Title: Rv0148, Putative short-chain type dehydrogenase/reductase Rv0148 in Mycobacterium tuberculosis

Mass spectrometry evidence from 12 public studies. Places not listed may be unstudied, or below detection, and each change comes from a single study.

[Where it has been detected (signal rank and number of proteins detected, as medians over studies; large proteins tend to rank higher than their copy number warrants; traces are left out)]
* cultured cells [no. 88 of 2000 (11 studies, middle half 66 to 150)]

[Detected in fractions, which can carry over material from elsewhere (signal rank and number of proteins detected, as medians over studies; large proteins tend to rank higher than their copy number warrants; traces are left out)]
* cultured cells, culture medium [no. 170 of 760 (2 studies, 120 to 230)]

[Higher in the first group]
* culture filtrate of Mycobacterium tuberculosis clinical isolate S169 cultures; acid stress pH 4.5 vs pH 6.5: 2.3x (n=3)